== CG8810, GEO02273p1 in Drosophila melanogaster [A1Z933] ==

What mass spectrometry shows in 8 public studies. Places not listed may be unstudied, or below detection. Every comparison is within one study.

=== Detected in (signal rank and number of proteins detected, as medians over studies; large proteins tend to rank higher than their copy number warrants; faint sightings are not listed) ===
• embryo; #770 of 1600 (1 study)
• S2R+ cells; #1500 of 4200 (1 study)
• S2 cells (Drosophila melanogaster with Cricket paralysis virus); #880 of 1400 (1 study)
• S2 cells; #900 of 1400 (1 study)
• testis; #2100 of 5700 (1 study)
• prepupa; #3700 of 6900 (1 study)
• head; #3500 of 5800 (2 studies, 3400 to 3600)

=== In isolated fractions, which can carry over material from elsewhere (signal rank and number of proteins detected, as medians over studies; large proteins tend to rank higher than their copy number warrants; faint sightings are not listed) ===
• L2-4 cells, cytoplasm; #950 of 3300 (1 study)